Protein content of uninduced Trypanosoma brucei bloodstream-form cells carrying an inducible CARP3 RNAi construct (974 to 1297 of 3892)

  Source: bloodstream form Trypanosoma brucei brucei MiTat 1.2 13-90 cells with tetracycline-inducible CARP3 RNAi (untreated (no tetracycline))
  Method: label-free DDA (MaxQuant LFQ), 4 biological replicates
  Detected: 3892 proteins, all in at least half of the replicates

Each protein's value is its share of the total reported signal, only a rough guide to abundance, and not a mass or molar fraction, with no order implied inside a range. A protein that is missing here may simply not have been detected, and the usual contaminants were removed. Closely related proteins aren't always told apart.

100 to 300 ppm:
Gene name	Description
MCA2	Metacaspase-2
Tb10.v4.0033	pumillo RNA binding protein PUF1
Tb11.1780	retrotransposon hot spot protein 1 (RHS1, pseudogene), putative
Tb11.v5.0616	paraflagellar rod protein, putative
Tb11.v5.0752	expression site-associated gene 3 (ESAG3) protein, putative
Tb927.1.1240	cytidine triphosphate synthase, putative
Tb927.1.1380	serine/threonine protein phosphatase 2A regulatory subunit, putative
Tb927.1.3300	Myotubularin-related protein, putative
Tb927.1.4900	expression site-associated gene 11 (ESAG11) protein, putative
Tb927.10.10010	mRNA turnover protein 4 homolog, putative
Tb927.10.12260	cytosolic nonspecific dipeptidase, putative
Tb927.10.12330	zinc finger protein family member, putative
Tb927.10.12360	hypothetical protein, conserved
Tb927.10.12410	hypothetical protein, conserved
Tb927.10.13670	serine/threonine protein phosphatase 5
Tb927.10.13950	tubulin-specific chaperone, putative
Tb927.10.14390	FACT complex subunit POB3
Tb927.10.14520	Basal body protein
Tb927.10.14610	leucine-rich repeat protein (LRRP), putative
Tb927.10.14950	Zinc finger CCCH domain-containing protein 40
Tb927.10.15270	metallo- peptidase, Clan MG, Family M24
Tb927.10.15520	signal recognition particle protein, putative
Tb927.10.15590	macrophage infectivity potentiator, precursor, putative
Tb927.10.16110	component of motile flagella 1
Tb927.10.2270	vacuolar protein sorting-associated protein 35, putative
Tb927.10.2560	mitochondrial malate dehydrogenase
Tb927.10.3030	proteasome regulatory non-ATPase subunit 11
Tb927.10.4310	prohibitin 2, putative
Tb927.10.4710	proteasome subunit beta type-2, putative
Tb927.10.4900	TPR-repeat-containing chaperone protein DNAJ, putative
Tb927.10.520	Mitochondrial ATP synthase subunit, putative
Tb927.10.5520	AmmeMemoRadiSam system protein B, putative
Tb927.10.730	ATP synthase, putative
Tb927.10.8030	Mitochondrial ATP synthase subunit 5
Tb927.10.8200	Ribosomal protein L1p/L10e family, putative
Tb927.10.9650	Nucleoporin NUP152
Tb927.11.10090	hypothetical protein, conserved
Tb927.11.10990	methylthioribose-1-phosphate isomerase, putative
Tb927.11.1110	calpain, putative
Tb927.11.1150	radial spoke protein 3
Tb927.11.11770	Eukaryotic translation initiation factor 4E-3
Tb927.11.13130	membrane-bound acid phosphatase 1 precursor
Tb927.11.1370	Dithiol glutaredoxin 1
Tb927.11.1420	hypothetical protein, conserved
Tb927.11.14220	Regulator of ESAG9-1
Tb927.11.14290	vacuolar sorting protein, putative
Tb927.11.15150	1-acyl-sn-glycerol-3-phosphate acyltransferase, putative
Tb927.11.16030	proteasome regulatory non-ATP-ase subunit 7
Tb927.11.16610	zinc-finger of a C2HC-type, putative
Tb927.11.16890	Tetratricopeptide-like helical domain containing protein
Tb927.11.1700	hypothetical protein, conserved
Tb927.11.1960	leucine-rich repeat protein (LRRP), putative
Tb927.11.2260	Eukaryotic translation initiation factor 4E-1
Tb927.11.2270	inner dynein arm I1 intermediate chain, axonemal
Tb927.11.2520	UDP-n-acetylglucosamine pyrophosphorylase
Tb927.11.2790	Solute carrier (proton/amino acid symporter), TRAMD3 or PAT1, putative
Tb927.11.3360	Component of motile flagella 22
Tb927.11.3710	hypothetical protein, conserved
Tb927.11.4130	ubiquitin-like protein, putative
Tb927.11.4880	Calmodulin-binding, putative
Tb927.11.4910	predicted ankyrin repeat family protein
Tb927.11.5400	signal recognition particle 54 kDa
Tb927.11.5680	dynein light chain 1, axonemal
Tb927.11.630	RNA polymerase I second largest subunit
Tb927.11.6530	hypothetical protein, conserved
Tb927.11.7150	NGG1 interacting factor 3-like
Tb927.11.8260	carbonic anhydrase-like protein
Tb927.11.8770	ATP-dependent RNA helicase FAL1, putative
Tb927.11.9130	Replication factor A protein 1
Tb927.11.9440	Component of motile flagella 63
Tb927.11.9910	Domain of unknown function (DUF3846)/TPR repeat, putative
Tb927.2.2120	Serine/threonine-protein kinase NEK22, putative
Tb927.2.3800	guide RNA associated protein 1
Tb927.2.5150	TPR-repeat protein, putative
Tb927.2.5760	Flagellar Member 8
Tb927.3.1670	hypothetical protein, conserved
Tb927.3.2890	radial spoke protein RSP10, putative
Tb927.3.3900	carnitine O-palmitoyltransferase II, putative
Tb927.3.5010	hypothetical protein, conserved
Tb927.3.720	zinc finger protein 3
Tb927.3.860	Acyl carrier protein, mitochondrial
Tb927.4.1850	hypothetical protein, conserved
Tb927.4.2530	hypothetical protein, conserved
Tb927.4.360	1,2-Dihydroxy-3-keto-5-methylthiopentene dioxygenase, putative
Tb927.4.4310	Nucleoporin NUP64
Tb927.5.1900	Outer dynein arm docking complex protein 1, putative
Tb927.5.2080	GMP reductase
Tb927.5.2290	ATP-dependent RNA helicase, putative
Tb927.5.2960	phosphoribosylpyrophosphate synthetase, putative
Tb927.5.310	invariant surface glycoprotein, putative
Tb927.5.3710	Inositol phosphosphingolipids phospholipase C
Tb927.5.3980	mitochondrial ribosomal protein L15
Tb927.5.4150	hypothetical protein, conserved
Tb927.5.580	prefoldin subunit, putative
Tb927.5.760	Cell cycle sequence binding phosphoprotein, putative
Tb927.6.1520	Aquaglyceroporin 1
Tb927.6.1650	single strand-specific nuclease, putative
Tb927.6.2250	rac serine-threonine kinase, putative
Tb927.6.3640	zinc finger of C3HC4-type, RING/B-box zinc finger, putative
Tb927.6.4520	Tumour suppressor, Mitostatin, putative
Tb927.6.4710	calmodulin, putative
Tb927.6.4990	mitochondrial ATP synthase delta chain
Tb927.6.5030	Component of motile flagella protein 46
Tb927.6.600	ccr4-not transcription complex subunit
Tb927.6.620	hypothetical protein, conserved
Tb927.7.1120	trypanothione/tryparedoxin dependent peroxidase 1, cytosolic
Tb927.7.1290	Protein of unknown function (DUF2012), putative
Tb927.7.1310	hypothetical protein, conserved
Tb927.7.180	Trypanosomal VSG domain containing protein, putative
Tb927.7.2500	proteasome regulatory ATPase subunit 1
Tb927.7.2590	prefoldin, putative
Tb927.7.2700	NADH-cytochrome b5 reductase, putative
Tb927.7.3420	peptidyl-prolyl cis-trans isomerase, putative
Tb927.7.4060	cysteine peptidase, Clan CA, family C2, putative
Tb927.7.5480	dihydrofolate reductase-thymidylate synthase
Tb927.7.6670	hypothetical protein, conserved
Tb927.7.6980	Mono-functional DNA-alkylating methyl methanesulfonate N-term/CPSF A subunit region, putative
Tb927.8.1710	protein phosphatase 2A, regulatory subunit B, putative
Tb927.8.2000	cyclophilin, putative
Tb927.8.2310	(H+)-ATPase G subunit, putative
Tb927.8.2460	hypothetical protein, conserved
Tb927.8.2780	RNA-binding protein RBP10, putative
Tb927.8.3870	Nucleolar protein 127
Tb927.8.5510	apurinic/apyrimidinic endonuclease, putative
Tb927.8.6330	WD domain, G-beta repeat/PFU (PLAA family ubiquitin binding), putative
Tb927.8.7490	symplekin
Tb927.8.8150	C2 domain containing protein, putative
Tb927.8.820	VID27 cytoplasmic protein, putative
Tb927.8.900	splicing factor TSR1
Tb927.9.10400	hypothetical protein, conserved
Tb927.9.10570	predicted zinc finger protein
Tb927.9.10790	hypothetical protein
Tb927.9.10830	metal dependent 5-nucleotidase
Tb927.9.11850	structural maintenance of chromosome 1, putative
Tb927.9.12730	chaperone protein DnaJ, putative
Tb927.9.13610	helicase, putative
Tb927.9.15000	proteasome complex subunit Rpn13 ubiquitin receptor, putative
Tb927.9.15360	40S ribosomal protein S6, putative
Tb927.9.3630	BSD domain containing protein, putative
Tb927.9.4520	Mitochondrial-processing peptidase subunit beta
Tb927.9.6530	hypothetical protein
Tb927.9.7000	methyltransferase domain containing protein, putative
Tb927.9.9660	Mitochondrial import receptor subunit ATOM40

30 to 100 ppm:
Gene name	Protein name
CFAP43	Cilia- and flagella-associated protein 43
Tb11.v5.0364	Uncharacterized protein
Tb927.1.190	retrotransposon hot spot protein (RHS, pseudogene), putative
Tb927.1.2260	small myristoylated protein 1-2
Tb927.1.3390	Eukaryotic protein of unknown function (DUF866), putative
Tb927.1.4690	Protein arginine N-methyltransferase 1 catalytic subunit
Tb927.10.12720	
Tb927.10.13450	hypothetical protein, conserved
Tb927.10.13860	GPI-anchor transamidase subunit 8 (GPI8)
Tb927.10.13960	paralyzed flagella protein 20
Tb927.10.14190	hypothetical protein, conserved
Tb927.10.15000	hypothetical protein, conserved
Tb927.10.15360	hypothetical protein, conserved
Tb927.10.1890	cysteine peptidase, Clan CA, family C2, putative
Tb927.10.1970	CHAT domain containing protein, putative
Tb927.10.2950	hypothetical protein, conserved
Tb927.10.3010	hook complex protein, conserved
Tb927.10.3150	N-acetyltransferase, putative
Tb927.10.3170	ABC transporter, putative
Tb927.10.3760	vacuolar ATP synthase subunit d, putative
Tb927.10.4610	dolicholphosphate-mannose synthase, putative
Tb927.10.4850	hypothetical protein, conserved
Tb927.10.5050	mitochondrial ATP synthase epsilon chain
Tb927.10.5250	zinc finger protein family member, putative
Tb927.10.5400	hypothetical protein, conserved
Tb927.10.5880	Proteophosphoglycan, putative
Tb927.10.6010	Cohesin subunit SCC3, putative
Tb927.10.6080	proteasome subunit beta type-5, putative
Tb927.10.6780	vacuolar protein sorting-associated protein 45, putative
Tb927.10.6840	hypothetical protein, conserved
Tb927.10.7680	GTPase activating protein, putative
Tb927.10.8000	hypothetical protein, conserved
Tb927.10.8060	SET domain containing protein, putative
Tb927.10.8080	Uncharacterized conserved protein (DUF2042), putative
Tb927.10.9025	hypothetical protein
Tb927.10.9440	NADH dehydrogenase
Tb927.11.10070	Bromodomain, putative
Tb927.11.10200	hypothetical protein, conserved
Tb927.11.10430	hypothetical protein, conserved
Tb927.11.10820	Casein kinase II subunit beta, putative
Tb927.11.10900	Component of motile flagella 9
Tb927.11.11210	paraflagellar rod component, putative
Tb927.11.11290	heat shock protein 70, putative
Tb927.11.11570	Translation initiation factor eIF-2B subunit epsilon, putative
Tb927.11.12230	ATP-dependent protease ATPase subunit HslU2
Tb927.11.1230	hypothetical protein, conserved
Tb927.11.12800	ribonucleoside-diphosphate reductase small chain
Tb927.11.13670	hypothetical protein, conserved
Tb927.11.14140	ethanolamine-phosphate cytidylyltransferase
Tb927.11.14210	conserved protein
Tb927.11.15220	hypothetical protein, conserved
Tb927.11.15240	Ras-related protein RAB2B, putative
Tb927.11.15580	TFIIF-like transcription factor subunit 2
Tb927.11.15760	GPI transamidase subunit Tta1
Tb927.11.16400	kinetoplast-associated protein 3, putative
Tb927.11.16740	chaperone protein DnaJ, putative
Tb927.11.3510	hypothetical protein, conserved
Tb927.11.3970	hypothetical protein, conserved
Tb927.11.4280	hypothetical protein, conserved
Tb927.11.4290	40S ribosomal protein S12
Tb927.11.4320	Uncharacterized ACR, COG1678, putative
Tb927.11.4800	clathrin coat assembly protein, putative
Tb927.11.510	RNA-binding protein, UBP2
Tb927.11.5840	Protein translation factor SUI1 homolog, putative
Tb927.11.5960	hypothetical protein, conserved
Tb927.11.6360	60S ribosomal protein L24, putative
Tb927.11.6430	hypothetical protein, conserved
Tb927.11.6790	Nucleolar protein 89
Tb927.11.7100	cytoplasmic translation machinery associated protein, putative
Tb927.11.7707	Tctex-1 family, putative
Tb927.11.800	prefoldin subunit, putative
Tb927.11.8050	Sas10/Utp3/C1D family/Sas10 C-terminal domain containing protein, putative
Tb927.11.8230	hypothetical protein, conserved
Tb927.11.9760	hypothetical protein, conserved
Tb927.11.9880	Protein of unknown function (DUF2009), putative
Tb927.2.2970	mitochondrial carrier protein
Tb927.2.3270	65 kDa invariant surface glycoprotein
Tb927.2.4090	signal recognition particle receptor beta subunit, putative
Tb927.2.4520	hypothetical protein, conserved
Tb927.2.4850	Phosducin, putative
Tb927.2.4930	esterase, putative
Tb927.2.5240	pre-mRNA splicing factor 19
Tb927.3.3030	phosphatidylcholine transfer protein, putative
Tb927.3.3280	vacuolar protein sorting-associated protein 4, putative
Tb927.3.3540	Nucleoporin NUP53b
Tb927.3.3610	peroxisomal targeting signal 2 receptor, putative
Tb927.3.4820	acyltransferase, putative
Tb927.3.4970	hypothetical protein, conserved
Tb927.3.5420	protein transport protein Sec24
Tb927.3.5550	Intraflagellar transport protein 27 homolog
Tb927.3.5580	tryptophanyl-tRNA synthetase
Tb927.3.980	hypothetical protein, conserved
Tb927.4.1020	serine-palmitoyl-CoA transferase, putative
Tb927.4.1680	ZFP family member, putative
Tb927.4.2600	SUMO-interacting motif-containing protein
Tb927.4.2840	hypothetical protein, conserved
Tb927.4.2880	Nucleoporin NUP225
Tb927.4.3400	hypothetical protein, conserved
Tb927.4.4040	hypothetical protein, conserved
Tb927.4.4850	amino acid transporter, putative
Tb927.4.600	Alpha/beta hydrolase family, putative
Tb927.5.1140	choline/ethanolamine kinase
Tb927.5.1230	hypothetical protein, conserved
Tb927.5.1280	alanine racemase, putative
Tb927.5.1820	60S acidic ribosomal protein, putative
Tb927.5.2000	hypothetical protein
Tb927.5.2620	hypothetical protein, conserved
Tb927.5.2720	zinc finger protein ZPR1
Tb927.5.2770	SET domain containing protein, putative
Tb927.5.2780	mitochondrial DNA polymerase beta
Tb927.5.2930	Mitochondrial ATP synthase subunit, putative
Tb927.5.3120	eukaryotic translation initiation factor 2 beta subunit, putative
Tb927.5.3220	signal peptidase type I, putative
Tb927.5.590	protein phosphatase 1, regulatory subunit, putative
Tb927.5.780	hypothetical protein, conserved
Tb927.5.890	oligosaccharyl transferase subunit, putative
Tb927.5.960	atpase family aaa domain-containing protein 1
Tb927.6.1400	cyclophilin-type peptidyl-prolyl cis-trans isomerase, putative
Tb927.6.1990	hypothetical protein, conserved
Tb927.6.2460	ubiquitin fusion degradation protein 2, putative
Tb927.6.2860	WD domain, G-beta repeat, putative
Tb927.6.3290	intraflagellar transport protein 20
Tb927.6.3630	sphingosine 1-phosphate lyase, putative
Tb927.6.3670	paraflagellar rod component, putative
Tb927.6.4010	Translation machinery associated TMA7, putative
Tb927.6.4410	S-adenosylmethionine decarboxylase proenzyme
Tb927.6.4550	hypothetical protein, conserved
Tb927.6.4800	hypothetical protein, conserved
Tb927.6.5010	hypothetical protein, conserved
Tb927.7.1330	hypothetical protein, conserved
Tb927.7.1360	hypothetical protein, conserved
Tb927.7.1910	pyridoxal phosphate containing glycine decarboxylase, putative
Tb927.7.2260	SEP domain containing protein, putative
Tb927.7.2300	Nucleoporin NUP132
Tb927.7.3880	Basal body protein
Tb927.7.470	Enriched in surface-labeled proteome protein 14
Tb927.7.4900	5-3 exoribonuclease A
Tb927.7.4990	hypothetical protein, conserved
Tb927.7.6460	Defective in exine formation 1 homolog, putative
Tb927.7.6610	hypothetical protein, conserved
Tb927.7.7250	Ankyrin repeats (3 copies), putative
Tb927.7.7410	Trans-2-enoyl-ACP reductase 2, putative
Tb927.7.760	hypothetical protein, conserved
Tb927.8.1080	centrin, putative
Tb927.8.1740	Mitochondrial import inner membrane translocase subunit TIM62
Tb927.8.2250	Fungal tRNA ligase phosphodiesterase domain containing protein, putative
Tb927.8.4060	Flagellum adhesion protein 2, putative
Tb927.8.5090	DNA-directed RNA polymerase I largest subunit
Tb927.8.5140	diacylglycerol kinase, putative
Tb927.8.5230	peptidyl-prolyl cis-trans isomerase, putative
Tb927.8.5630	dihydroorotase, putative
Tb927.8.570	proteasome regulatory non-ATP-ase subunit 10
Tb927.8.5830	SMP-30/Gluconolaconase/LRE-like region, putative
Tb927.8.6230	hypothetical protein, conserved
Tb927.8.6920	hypothetical protein, conserved
Tb927.8.6930	serine/threonine-protein kinase NRKB, putative
Tb927.8.6980	Flagellum attachment zone protein 14
Tb927.8.8120	hypothetical protein, conserved
Tb927.8.8280	hypothetical protein, conserved
Tb927.9.10550	Spindle assembly abnormal protein 6 homolog
Tb927.9.11110	U5 snRNA-associated splicing factor
Tb927.9.12070	hypothetical protein, conserved
Tb927.9.12980	Alpha/beta hydrolase family, putative
Tb927.9.13490	metallo-peptidase, Clan MG, Family M24
Tb927.9.1350	hypothetical protein, conserved
Tb927.9.1380	hypothetical protein, conserved
Tb927.9.14080	vesicle-associated membrane protein, putative
Tb927.9.14240	Nucleoporin NUP82
Tb927.9.15050	nexin-dynein regulatory complex 4
Tb927.9.1600	hypothetical protein, conserved
Tb927.9.1710	hypothetical protein, conserved
Tb927.9.1970	syntaxin binding protein 1, putative
Tb927.9.1980	hypothetical protein, conserved
Tb927.9.2760	EB1-like C-terminal motif containing protein, putative
Tb927.9.3400	endo-beta-N-acetylglucosaminidase, putative
Tb927.9.4080	Stumpy formation signalling pathway protein, putative
Tb927.9.5410	hypothetical protein, conserved
Tb927.9.5520	ubiquitin carboxyl-terminal hydrolase, putative
Tb927.9.5890	solanesyl-diphosphate synthase, putative
Tb927.9.6460	hypothetical protein, conserved
Tb927.9.9520	zinc finger protein family member, putative